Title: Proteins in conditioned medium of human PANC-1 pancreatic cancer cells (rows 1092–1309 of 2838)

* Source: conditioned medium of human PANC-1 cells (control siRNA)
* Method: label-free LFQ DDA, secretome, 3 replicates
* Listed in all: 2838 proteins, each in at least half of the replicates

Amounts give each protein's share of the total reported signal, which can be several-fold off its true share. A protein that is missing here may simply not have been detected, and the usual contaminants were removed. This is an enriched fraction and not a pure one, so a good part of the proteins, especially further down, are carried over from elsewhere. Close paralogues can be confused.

{"symbol": "ZW10", "protein": "Centromere/kinetochore protein zw10 homolog", "amount (ppm)": 88, "found_in": "3/3"}
{"symbol": "PAK1", "protein": "Serine/threonine-protein kinase PAK 1", "amount (ppm)": 87, "found_in": "3/3"}
{"symbol": "PPIE", "protein": "Peptidyl-prolyl cis-trans isomerase E", "amount (ppm)": 87, "found_in": "3/3"}
{"symbol": "TUFM", "protein": "Elongation factor Tu, mitochondrial", "amount (ppm)": 87, "found_in": "3/3"}
{"symbol": "DNAJA1", "protein": "DnaJ homolog subfamily A member 1", "amount (ppm)": 87, "found_in": "3/3"}
{"symbol": "PDCL3", "protein": "Phosducin-like protein 3", "amount (ppm)": 87, "found_in": "3/3"}
{"symbol": "TCERG1", "protein": "Transcription elongation regulator 1", "amount (ppm)": 87, "found_in": "3/3"}
{"symbol": "ATP6V1A", "protein": "V-type proton ATPase catalytic subunit A", "amount (ppm)": 87, "found_in": "3/3"}
{"symbol": "RECQL", "protein": "ATP-dependent DNA helicase Q1", "amount (ppm)": 86, "found_in": "3/3"}
{"symbol": "NHERF2", "protein": "Na(+)/H(+) exchange regulatory cofactor NHE-RF2", "amount (ppm)": 86, "found_in": "3/3"}
{"symbol": "PFDN4", "protein": "Prefoldin subunit 4", "amount (ppm)": 86, "found_in": "3/3"}
{"symbol": "MVP", "protein": "Major vault protein", "amount (ppm)": 86, "found_in": "3/3"}
{"symbol": "CD151", "protein": "CD151 antigen", "amount (ppm)": 86, "found_in": "3/3"}
{"symbol": "STAM", "protein": "Signal transducing adapter molecule 1", "amount (ppm)": 86, "found_in": "3/3"}
{"symbol": "HSBP1", "protein": "Heat shock factor-binding protein 1", "amount (ppm)": 85, "found_in": "3/3"}
{"symbol": "PPP1R7", "protein": "Protein phosphatase 1 regulatory subunit 7", "amount (ppm)": 85, "found_in": "3/3"}
{"symbol": "SPR", "protein": "Sepiapterin reductase", "amount (ppm)": 85, "found_in": "3/3"}
{"symbol": "DDX42", "protein": "ATP-dependent RNA helicase DDX42", "amount (ppm)": 85, "found_in": "3/3"}
{"symbol": "PDLIM5", "protein": "PDZ and LIM domain protein 5", "amount (ppm)": 85, "found_in": "3/3"}
{"symbol": "USP39", "protein": "Ubiquitin carboxyl-terminal hydrolase 39", "amount (ppm)": 85, "found_in": "3/3"}
{"symbol": "MPRIP", "protein": "Myosin phosphatase Rho-interacting protein", "amount (ppm)": 85, "found_in": "3/3"}
{"symbol": "FUCA1", "protein": "Tissue alpha-L-fucosidase", "amount (ppm)": 84, "found_in": "3/3"}
{"symbol": "CLTB", "protein": "Clathrin light chain B", "amount (ppm)": 84, "found_in": "3/3"}
{"symbol": "IMPDH2", "protein": "Inosine-5'-monophosphate dehydrogenase 2", "amount (ppm)": 83, "found_in": "3/3"}
{"symbol": "CTNNA1", "protein": "Catenin alpha-1", "amount (ppm)": 83, "found_in": "3/3"}
{"symbol": "HMGA2", "protein": "High mobility group protein HMGI-C", "amount (ppm)": 83, "found_in": "3/3"}
{"symbol": "DCPS", "protein": "m7GpppX diphosphatase", "amount (ppm)": 83, "found_in": "3/3"}
{"symbol": "PSPH", "protein": "Phosphoserine phosphatase", "amount (ppm)": 83, "found_in": "3/3"}
{"symbol": "PICALM", "protein": "Phosphatidylinositol-binding clathrin assembly protein", "amount (ppm)": 83, "found_in": "3/3"}
{"symbol": "APLP1", "protein": "Amyloid beta precursor like protein 1", "amount (ppm)": 83, "found_in": "3/3"}
{"symbol": "TSNAX", "protein": "Translin-associated protein X", "amount (ppm)": 82, "found_in": "3/3"}
{"symbol": "RPL30", "protein": "Large ribosomal subunit protein eL30", "amount (ppm)": 82, "found_in": "3/3"}
{"symbol": "IL6ST", "protein": "Interleukin-6 receptor subunit beta", "amount (ppm)": 82, "found_in": "3/3"}
{"symbol": "RTCB", "protein": "RNA-splicing ligase RtcB homolog", "amount (ppm)": 82, "found_in": "3/3"}
{"symbol": "ABCF1", "protein": "ATP-binding cassette sub-family F member 1", "amount (ppm)": 82, "found_in": "3/3"}
{"symbol": "CUL3", "protein": "Cullin-3", "amount (ppm)": 82, "found_in": "3/3"}
{"symbol": "CHID1", "protein": "Chitinase domain-containing protein 1", "amount (ppm)": 82, "found_in": "3/3"}
{"symbol": "CTSV", "protein": "Cathepsin L2", "amount (ppm)": 82, "found_in": "3/3"}
{"symbol": "ACO1", "protein": "Cytoplasmic aconitate hydratase", "amount (ppm)": 82, "found_in": "3/3"}
{"symbol": "PPIL1", "protein": "Peptidyl-prolyl cis-trans isomerase-like 1", "amount (ppm)": 82, "found_in": "3/3"}
{"symbol": "YTHDF3", "protein": "YTH domain-containing family protein 3", "amount (ppm)": 82, "found_in": "3/3"}
{"symbol": "SRP14", "protein": "Signal recognition particle 14 kDa protein", "amount (ppm)": 82, "found_in": "3/3"}
{"symbol": "LSM8", "protein": "U6 snRNA-associated Sm-like protein LSm8", "amount (ppm)": 81, "found_in": "3/3"}
{"symbol": "ERP44", "protein": "Endoplasmic reticulum resident protein 44", "amount (ppm)": 81, "found_in": "3/3"}
{"symbol": "XRN2", "protein": "5'-3' exoribonuclease 2", "amount (ppm)": 81, "found_in": "3/3"}
{"symbol": "ADK", "protein": "Adenosine kinase", "amount (ppm)": 81, "found_in": "3/3"}
{"symbol": "H1-5", "protein": "Histone H1.5", "amount (ppm)": 81, "found_in": "3/3"}
{"symbol": "NMT1", "protein": "Glycylpeptide N-tetradecanoyltransferase 1", "amount (ppm)": 81, "found_in": "3/3"}
{"symbol": "HMBS", "protein": "Porphobilinogen deaminase", "amount (ppm)": 81, "found_in": "3/3"}
{"symbol": "RO60", "protein": "RNA-binding protein RO60", "amount (ppm)": 80, "found_in": "3/3"}
{"symbol": "SF3A2", "protein": "Splicing factor 3A subunit 2", "amount (ppm)": 80, "found_in": "3/3"}
{"symbol": "RCC1", "protein": "Regulator of chromosome condensation", "amount (ppm)": 80, "found_in": "3/3"}
{"symbol": "SRRM2", "protein": "Serine/arginine repetitive matrix protein 2", "amount (ppm)": 80, "found_in": "3/3"}
{"symbol": "SRRT", "protein": "Serrate RNA effector molecule homolog", "amount (ppm)": 80, "found_in": "3/3"}
{"symbol": "CSTF2/CSTF2T", "protein": "Cleavage stimulation factor subunit 2", "amount (ppm)": 80, "found_in": "3/3"}
{"symbol": "CRABP2", "protein": "Cellular retinoic acid-binding protein 2", "amount (ppm)": 80, "found_in": "3/3"}
{"symbol": "MAN1A1", "protein": "Mannosyl-oligosaccharide 1,2-alpha-mannosidase IA", "amount (ppm)": 80, "found_in": "3/3"}
{"symbol": "CNN3", "protein": "Calponin-3", "amount (ppm)": 79, "found_in": "3/3"}
{"symbol": "PRDX3", "protein": "Thioredoxin-dependent peroxide reductase, mitochondrial", "amount (ppm)": 79, "found_in": "3/3"}
{"symbol": "COPS6", "protein": "COP9 signalosome complex subunit 6", "amount (ppm)": 79, "found_in": "3/3"}
{"symbol": "NECAP1", "protein": "Adaptin ear-binding coat-associated protein 1", "amount (ppm)": 79, "found_in": "2/3"}
{"symbol": "LUC7L2", "protein": "Putative RNA-binding protein Luc7-like 2", "amount (ppm)": 78, "found_in": "3/3"}
{"symbol": "ACBD3", "protein": "Golgi resident protein GCP60", "amount (ppm)": 78, "found_in": "3/3"}
{"symbol": "IFT25", "protein": "Intraflagellar transport protein 25 homolog", "amount (ppm)": 78, "found_in": "3/3"}
{"symbol": "RPS10", "protein": "", "amount (ppm)": 78, "found_in": "3/3"}
{"symbol": "EPN1", "protein": "Epsin-1", "amount (ppm)": 78, "found_in": "3/3"}
{"symbol": "EFNA5", "protein": "Ephrin-A5", "amount (ppm)": 78, "found_in": "3/3"}
{"symbol": "UBFD1", "protein": "Ubiquitin domain-containing protein UBFD1", "amount (ppm)": 78, "found_in": "3/3"}
{"symbol": "FKBP2", "protein": "Peptidyl-prolyl cis-trans isomerase FKBP2", "amount (ppm)": 77, "found_in": "3/3"}
{"symbol": "TIAL1", "protein": "Nucleolysin TIAR", "amount (ppm)": 77, "found_in": "3/3"}
{"symbol": "CDC42", "protein": "Cell division control protein 42 homolog", "amount (ppm)": 77, "found_in": "3/3"}
{"symbol": "IDS", "protein": "Iduronate 2-sulfatase", "amount (ppm)": 76, "found_in": "3/3"}
{"symbol": "IGBP1", "protein": "Immunoglobulin-binding protein 1", "amount (ppm)": 76, "found_in": "3/3"}
{"symbol": "DYNLRB1", "protein": "Dynein light chain roadblock-type 1", "amount (ppm)": 76, "found_in": "3/3"}
{"symbol": "DNASE2", "protein": "Deoxyribonuclease-2-alpha", "amount (ppm)": 76, "found_in": "3/3"}
{"symbol": "UBE2Z", "protein": "Ubiquitin-conjugating enzyme E2 Z", "amount (ppm)": 75, "found_in": "3/3"}
{"symbol": "WDR77", "protein": "Methylosome protein WDR77", "amount (ppm)": 75, "found_in": "3/3"}
{"symbol": "CHMP4B", "protein": "Charged multivesicular body protein 4b", "amount (ppm)": 75, "found_in": "3/3"}
{"symbol": "UBLCP1", "protein": "Ubiquitin-like domain-containing CTD phosphatase 1", "amount (ppm)": 75, "found_in": "3/3"}
{"symbol": "SERPINE2", "protein": "Glia-derived nexin", "amount (ppm)": 75, "found_in": "3/3"}
{"symbol": "IFNL3", "protein": "Interferon lambda-3", "amount (ppm)": 75, "found_in": "3/3"}
{"symbol": "AP1M1", "protein": "AP-1 complex subunit mu-1", "amount (ppm)": 74, "found_in": "3/3"}
{"symbol": "LAP3", "protein": "Cytosol aminopeptidase", "amount (ppm)": 74, "found_in": "3/3"}
{"symbol": "TGFB1", "protein": "Transforming growth factor beta-1 proprotein", "amount (ppm)": 74, "found_in": "3/3"}
{"symbol": "RPL35", "protein": "Large ribosomal subunit protein uL29", "amount (ppm)": 74, "found_in": "3/3"}
{"symbol": "PEA15", "protein": "Astrocytic phosphoprotein PEA-15", "amount (ppm)": 73, "found_in": "3/3"}
{"symbol": "SUPT6H", "protein": "Transcription elongation factor SPT6", "amount (ppm)": 73, "found_in": "3/3"}
{"symbol": "SCP2", "protein": "Sterol carrier protein 2", "amount (ppm)": 73, "found_in": "3/3"}
{"symbol": "ATP5F1B", "protein": "ATP synthase F(1) complex subunit beta, mitochondrial", "amount (ppm)": 73, "found_in": "3/3"}
{"symbol": "PLBD2", "protein": "Putative phospholipase B-like 2", "amount (ppm)": 73, "found_in": "3/3"}
{"symbol": "CLN5", "protein": "Bis(monoacylglycero)phosphate synthase CLN5", "amount (ppm)": 73, "found_in": "3/3"}
{"symbol": "RPS13", "protein": "Small ribosomal subunit protein uS15", "amount (ppm)": 73, "found_in": "3/3"}
{"symbol": "TTN", "protein": "Titin", "amount (ppm)": 73, "found_in": "3/3"}
{"symbol": "PDLIM7", "protein": "PDZ and LIM domain protein 7", "amount (ppm)": 73, "found_in": "3/3"}
{"symbol": "B3GNT5", "protein": "Lactosylceramide 1,3-N-acetyl-beta-D-glucosaminyltransferase", "amount (ppm)": 73, "found_in": "3/3"}
{"symbol": "TJP1", "protein": "Tight junction protein 1", "amount (ppm)": 73, "found_in": "3/3"}
{"symbol": "NRBP1", "protein": "Nuclear receptor-binding protein", "amount (ppm)": 73, "found_in": "3/3"}
{"symbol": "SQSTM1", "protein": "Sequestosome-1", "amount (ppm)": 73, "found_in": "3/3"}
{"symbol": "PYCARD", "protein": "Apoptosis-associated speck-like protein containing a CARD", "amount (ppm)": 73, "found_in": "3/3"}
{"symbol": "G3BP2", "protein": "Ras GTPase-activating protein-binding protein 2", "amount (ppm)": 73, "found_in": "3/3"}
{"symbol": "NDUFAB1", "protein": "Acyl carrier protein, mitochondrial", "amount (ppm)": 73, "found_in": "3/3"}
{"symbol": "LARP1", "protein": "La-related protein 1", "amount (ppm)": 72, "found_in": "3/3"}
{"symbol": "PPP1R14B", "protein": "Protein phosphatase 1 regulatory subunit 14B", "amount (ppm)": 72, "found_in": "3/3"}
{"symbol": "LAMP2", "protein": "Lysosome-associated membrane glycoprotein 2", "amount (ppm)": 72, "found_in": "3/3"}
{"symbol": "RGS10", "protein": "Regulator of G-protein signaling 10", "amount (ppm)": 72, "found_in": "3/3"}
{"symbol": "FBXO2", "protein": "F-box only protein 2", "amount (ppm)": 72, "found_in": "3/3"}
{"symbol": "EIF3K", "protein": "Eukaryotic translation initiation factor 3 subunit K", "amount (ppm)": 72, "found_in": "3/3"}
{"symbol": "ESYT1", "protein": "Extended synaptotagmin-1", "amount (ppm)": 72, "found_in": "3/3"}
{"symbol": "EIF1", "protein": "Eukaryotic translation initiation factor 1", "amount (ppm)": 71, "found_in": "3/3"}
{"symbol": "VPS28", "protein": "Vacuolar protein sorting-associated protein 28 homolog", "amount (ppm)": 71, "found_in": "3/3"}
{"symbol": "EIF4H", "protein": "Eukaryotic translation initiation factor 4H", "amount (ppm)": 71, "found_in": "3/3"}
{"symbol": "ITGB4", "protein": "Integrin beta-4", "amount (ppm)": 71, "found_in": "3/3"}
{"symbol": "PTRHD1", "protein": "Putative peptidyl-tRNA hydrolase PTRHD1", "amount (ppm)": 71, "found_in": "3/3"}
{"symbol": "RIGI", "protein": "Antiviral innate immune response receptor RIG-I", "amount (ppm)": 71, "found_in": "3/3"}
{"symbol": "NEU1", "protein": "Sialidase-1", "amount (ppm)": 70, "found_in": "3/3"}
{"symbol": "RAD23A", "protein": "UV excision repair protein RAD23 homolog A", "amount (ppm)": 70, "found_in": "3/3"}
{"symbol": "CD99", "protein": "CD99 antigen", "amount (ppm)": 70, "found_in": "3/3"}
{"symbol": "YKT6", "protein": "Synaptobrevin homolog YKT6", "amount (ppm)": 70, "found_in": "3/3"}
{"symbol": "MOB1A/MOB1B", "protein": "MOB kinase activator 1A", "amount (ppm)": 69, "found_in": "3/3"}
{"symbol": "RCN2", "protein": "Reticulocalbin-2", "amount (ppm)": 69, "found_in": "3/3"}
{"symbol": "LIPH", "protein": "Lipase member H", "amount (ppm)": 69, "found_in": "3/3"}
{"symbol": "ISOC1", "protein": "Isochorismatase domain-containing protein 1", "amount (ppm)": 69, "found_in": "3/3"}
{"symbol": "CUL1", "protein": "Cullin-1", "amount (ppm)": 69, "found_in": "3/3"}
{"symbol": "DPP9", "protein": "Dipeptidyl peptidase 9", "amount (ppm)": 69, "found_in": "3/3"}
{"symbol": "STX12", "protein": "Syntaxin-12", "amount (ppm)": 69, "found_in": "3/3"}
{"symbol": "C11orf54", "protein": "Ester hydrolase C11orf54", "amount (ppm)": 68, "found_in": "3/3"}
{"symbol": "LSM2", "protein": "U6 snRNA-associated Sm-like protein LSm2", "amount (ppm)": 68, "found_in": "3/3"}
{"symbol": "EHD2", "protein": "EH domain-containing protein 2", "amount (ppm)": 68, "found_in": "3/3"}
{"symbol": "MAN2B1", "protein": "Lysosomal alpha-mannosidase", "amount (ppm)": 68, "found_in": "3/3"}
{"symbol": "NPM3", "protein": "Nucleoplasmin-3", "amount (ppm)": 68, "found_in": "3/3"}
{"symbol": "PRDX2", "protein": "Peroxiredoxin-2", "amount (ppm)": 68, "found_in": "3/3"}
{"symbol": "TRMT112", "protein": "Multifunctional methyltransferase subunit TRM112-like protein", "amount (ppm)": 68, "found_in": "3/3"}
{"symbol": "RPL24", "protein": "Large ribosomal subunit protein eL24", "amount (ppm)": 68, "found_in": "3/3"}
{"symbol": "FAF1", "protein": "FAS-associated factor 1", "amount (ppm)": 68, "found_in": "3/3"}
{"symbol": "SRSF6", "protein": "Serine/arginine-rich splicing factor 6", "amount (ppm)": 68, "found_in": "3/3"}
{"symbol": "RRP9", "protein": "U3 small nucleolar RNA-interacting protein 2", "amount (ppm)": 68, "found_in": "3/3"}
{"symbol": "SNX2", "protein": "Sorting nexin-2", "amount (ppm)": 67, "found_in": "3/3"}
{"symbol": "DEK", "protein": "Protein DEK", "amount (ppm)": 67, "found_in": "3/3"}
{"symbol": "MYG1", "protein": "MYG1 exonuclease", "amount (ppm)": 67, "found_in": "3/3"}
{"symbol": "CPPED1", "protein": "Serine/threonine-protein phosphatase CPPED1", "amount (ppm)": 67, "found_in": "3/3"}
{"symbol": "GSPT2", "protein": "Eukaryotic peptide chain release factor GTP-binding subunit ERF3B", "amount (ppm)": 67, "found_in": "3/3"}
{"symbol": "PRPS1", "protein": "Ribose-phosphate pyrophosphokinase 1", "amount (ppm)": 66, "found_in": "3/3"}
{"symbol": "PLAUR", "protein": "Urokinase plasminogen activator surface receptor", "amount (ppm)": 66, "found_in": "3/3"}
{"symbol": "THUMPD1", "protein": "THUMP domain-containing protein 1", "amount (ppm)": 66, "found_in": "3/3"}
{"symbol": "MTHFD1", "protein": "C-1-tetrahydrofolate synthase, cytoplasmic", "amount (ppm)": 66, "found_in": "3/3"}
{"symbol": "ADAM17", "protein": "Disintegrin and metalloproteinase domain-containing protein 17", "amount (ppm)": 66, "found_in": "3/3"}
{"symbol": "RNASET2", "protein": "Ribonuclease T2", "amount (ppm)": 66, "found_in": "3/3"}
{"symbol": "PHPT1", "protein": "14 kDa phosphohistidine phosphatase", "amount (ppm)": 66, "found_in": "3/3"}
{"symbol": "RSU1", "protein": "Ras suppressor protein 1", "amount (ppm)": 66, "found_in": "3/3"}
{"symbol": "RPRD1B", "protein": "Regulation of nuclear pre-mRNA domain-containing protein 1B", "amount (ppm)": 65, "found_in": "3/3"}
{"symbol": "BAG6", "protein": "Large proline-rich protein BAG6", "amount (ppm)": 65, "found_in": "3/3"}
{"symbol": "PITPNA", "protein": "Phosphatidylinositol transfer protein alpha isoform", "amount (ppm)": 65, "found_in": "3/3"}
{"symbol": "PFDN1", "protein": "Prefoldin subunit 1", "amount (ppm)": 65, "found_in": "3/3"}
{"symbol": "AKR1B1", "protein": "Aldo-keto reductase family 1 member B1", "amount (ppm)": 65, "found_in": "3/3"}
{"symbol": "RBM39", "protein": "RNA-binding protein 39", "amount (ppm)": 65, "found_in": "3/3"}
{"symbol": "IRGQ", "protein": "Immunity-related GTPase family Q protein", "amount (ppm)": 65, "found_in": "3/3"}
{"symbol": "RPL9", "protein": "Large ribosomal subunit protein uL6", "amount (ppm)": 65, "found_in": "3/3"}
{"symbol": "SNRPF", "protein": "Small nuclear ribonucleoprotein F", "amount (ppm)": 65, "found_in": "3/3"}
{"symbol": "SERPINA3", "protein": "Alpha-1-antichymotrypsin", "amount (ppm)": 65, "found_in": "3/3"}
{"symbol": "NCR3LG1", "protein": "Natural cytotoxicity triggering receptor 3 ligand 1", "amount (ppm)": 65, "found_in": "3/3"}
{"symbol": "PTPRJ", "protein": "Receptor-type tyrosine-protein phosphatase eta", "amount (ppm)": 64, "found_in": "3/3"}
{"symbol": "KIF23", "protein": "Kinesin-like protein KIF23", "amount (ppm)": 64, "found_in": "3/3"}
{"symbol": "MKI67", "protein": "Proliferation marker protein Ki-67", "amount (ppm)": 64, "found_in": "3/3"}
{"symbol": "PDCD10", "protein": "Programmed cell death protein 10", "amount (ppm)": 64, "found_in": "3/3"}
{"symbol": "GOLGA3", "protein": "Golgin subfamily A member 3", "amount (ppm)": 64, "found_in": "3/3"}
{"symbol": "NXN", "protein": "Nucleoredoxin", "amount (ppm)": 64, "found_in": "3/3"}
{"symbol": "NANS", "protein": "N-acetylneuraminate-9-phosphate synthase", "amount (ppm)": 64, "found_in": "3/3"}
{"symbol": "STAT3", "protein": "Signal transducer and activator of transcription 3", "amount (ppm)": 64, "found_in": "3/3"}
{"symbol": "DDX3X", "protein": "ATP-dependent RNA helicase DDX3X", "amount (ppm)": 64, "found_in": "3/3"}
{"symbol": "ATP6V1B2", "protein": "V-type proton ATPase subunit B, brain isoform", "amount (ppm)": 64, "found_in": "3/3"}
{"symbol": "NECTIN1", "protein": "Nectin-1", "amount (ppm)": 64, "found_in": "3/3"}
{"symbol": "SNX9", "protein": "Sorting nexin-9", "amount (ppm)": 64, "found_in": "3/3"}
{"symbol": "DTYMK", "protein": "Thymidylate kinase", "amount (ppm)": 63, "found_in": "3/3"}
{"symbol": "DYNC1LI1", "protein": "Cytoplasmic dynein 1 light intermediate chain 1", "amount (ppm)": 63, "found_in": "3/3"}
{"symbol": "BOD1L1", "protein": "Biorientation of chromosomes in cell division protein 1-like 1", "amount (ppm)": 63, "found_in": "3/3"}
{"symbol": "RPS5", "protein": "Small ribosomal subunit protein uS7", "amount (ppm)": 62, "found_in": "3/3"}
{"symbol": "RPL18", "protein": "Large ribosomal subunit protein eL18", "amount (ppm)": 62, "found_in": "3/3"}
{"symbol": "ARL3", "protein": "ADP-ribosylation factor-like protein 3", "amount (ppm)": 62, "found_in": "3/3"}
{"symbol": "SMARCC1", "protein": "SWI/SNF complex subunit SMARCC1", "amount (ppm)": 62, "found_in": "3/3"}
{"symbol": "PPP6R3", "protein": "Serine/threonine-protein phosphatase 6 regulatory subunit 3", "amount (ppm)": 62, "found_in": "3/3"}
{"symbol": "RPAP3", "protein": "RNA polymerase II-associated protein 3", "amount (ppm)": 62, "found_in": "3/3"}
{"symbol": "EXTL2", "protein": "Exostosin-like 2", "amount (ppm)": 62, "found_in": "3/3"}
{"symbol": "PSPC1", "protein": "Paraspeckle component 1", "amount (ppm)": 62, "found_in": "3/3"}
{"symbol": "COX17", "protein": "Cytochrome c oxidase copper chaperone", "amount (ppm)": 62, "found_in": "3/3"}
{"symbol": "TXNL4A", "protein": "Thioredoxin-like protein 4A", "amount (ppm)": 61, "found_in": "3/3"}
{"symbol": "UBE2S", "protein": "Ubiquitin-conjugating enzyme E2 S", "amount (ppm)": 61, "found_in": "3/3"}
{"symbol": "BABAM1", "protein": "BRISC and BRCA1-A complex member 1", "amount (ppm)": 61, "found_in": "2/3"}
{"symbol": "COPS8", "protein": "COP9 signalosome complex subunit 8", "amount (ppm)": 61, "found_in": "3/3"}
{"symbol": "MIX23", "protein": "Protein MIX23", "amount (ppm)": 61, "found_in": "3/3"}
{"symbol": "TNFRSF1A", "protein": "Tumor necrosis factor receptor superfamily member 1A", "amount (ppm)": 61, "found_in": "3/3"}
{"symbol": "ERAP1", "protein": "Endoplasmic reticulum aminopeptidase 1", "amount (ppm)": 61, "found_in": "3/3"}
{"symbol": "HDGFL2", "protein": "Hepatoma-derived growth factor-related protein 2", "amount (ppm)": 61, "found_in": "3/3"}
{"symbol": "LARS1", "protein": "Leucine--tRNA ligase, cytoplasmic", "amount (ppm)": 61, "found_in": "3/3"}
{"symbol": "LACTB2", "protein": "Endoribonuclease LACTB2", "amount (ppm)": 60, "found_in": "3/3"}
{"symbol": "ACIN1", "protein": "Apoptotic chromatin condensation inducer in the nucleus", "amount (ppm)": 60, "found_in": "3/3"}
{"symbol": "NUDT2", "protein": "Bis(5'-nucleosyl)-tetraphosphatase [asymmetrical]", "amount (ppm)": 60, "found_in": "3/3"}
{"symbol": "B4GALT5", "protein": "Beta-1,4-galactosyltransferase 5", "amount (ppm)": 60, "found_in": "3/3"}
{"symbol": "NAA50", "protein": "N-alpha-acetyltransferase 50", "amount (ppm)": 60, "found_in": "3/3"}
{"symbol": "THBS3", "protein": "Thrombospondin-3", "amount (ppm)": 60, "found_in": "3/3"}
{"symbol": "VAPB", "protein": "Vesicle-associated membrane protein-associated protein B/C", "amount (ppm)": 59, "found_in": "3/3"}
{"symbol": "AKAP13", "protein": "A-kinase anchor protein 13", "amount (ppm)": 59, "found_in": "3/3"}
{"symbol": "SNRPD2", "protein": "Small nuclear ribonucleoprotein Sm D2", "amount (ppm)": 59, "found_in": "3/3"}
{"symbol": "MCTS1", "protein": "Malignant T-cell-amplified sequence 1", "amount (ppm)": 59, "found_in": "3/3"}
{"symbol": "SNRPB2", "protein": "U2 small nuclear ribonucleoprotein B''", "amount (ppm)": 59, "found_in": "3/3"}
{"symbol": "QNG1", "protein": "Queuosine 5'-phosphate N-glycosylase/hydrolase", "amount (ppm)": 59, "found_in": "3/3"}
{"symbol": "FERMT2", "protein": "Fermitin family homolog 2", "amount (ppm)": 59, "found_in": "3/3"}
{"symbol": "RNF2", "protein": "E3 ubiquitin-protein ligase RING2", "amount (ppm)": 58, "found_in": "3/3"}
{"symbol": "FHL2", "protein": "Four and a half LIM domains protein 2", "amount (ppm)": 58, "found_in": "3/3"}
{"symbol": "PPCS", "protein": "Phosphopantothenate--cysteine ligase", "amount (ppm)": 58, "found_in": "3/3"}
{"symbol": "POLR2D", "protein": "DNA-directed RNA polymerase II subunit RPB4", "amount (ppm)": 58, "found_in": "3/3"}
{"symbol": "DSP", "protein": "Desmoplakin", "amount (ppm)": 58, "found_in": "3/3"}
{"symbol": "ABI1", "protein": "Abl interactor 1", "amount (ppm)": 58, "found_in": "3/3"}
{"symbol": "TSPAN4", "protein": "Tetraspanin-4", "amount (ppm)": 57, "found_in": "3/3"}
{"symbol": "EPS15", "protein": "Epidermal growth factor receptor substrate 15", "amount (ppm)": 57, "found_in": "3/3"}
{"symbol": "XPNPEP1", "protein": "Xaa-Pro aminopeptidase 1", "amount (ppm)": 57, "found_in": "3/3"}
{"symbol": "RPS15", "protein": "Small ribosomal subunit protein uS19", "amount (ppm)": 57, "found_in": "3/3"}
{"symbol": "LANCL1", "protein": "Glutathione S-transferase LANCL1", "amount (ppm)": 57, "found_in": "3/3"}
{"symbol": "UBL4A", "protein": "Ubiquitin-like protein 4A", "amount (ppm)": 57, "found_in": "3/3"}